Akkermansia muciniphila nuoH NADH-quinone oxidoreductase subunit H

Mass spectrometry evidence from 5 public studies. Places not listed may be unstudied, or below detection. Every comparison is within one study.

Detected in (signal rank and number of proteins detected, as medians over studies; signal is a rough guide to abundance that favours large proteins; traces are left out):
- cultured cells [no. 490 of 1400 (4 studies, 330 to 630)]
- feces (Mus musculus with Bacteroides caecimuris with Akkermansia muciniphila) [no. 1900 of 3900 (1 study)]

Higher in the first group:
- feces of gnotobiotic mice colonized with Bacteroides caecimuris | added Akkermansia muciniphila vs Bacteroides caecimuris alone, in control mice | quantified only in wild type, +Akkermansia (n=6)
- feces of gnotobiotic mice colonized with Bacteroides caecimuris | added Akkermansia muciniphila vs Bacteroides caecimuris alone, in Hsp60-deleted mice | quantified only in Hsp60 deletion, +Akkermansia (n=6)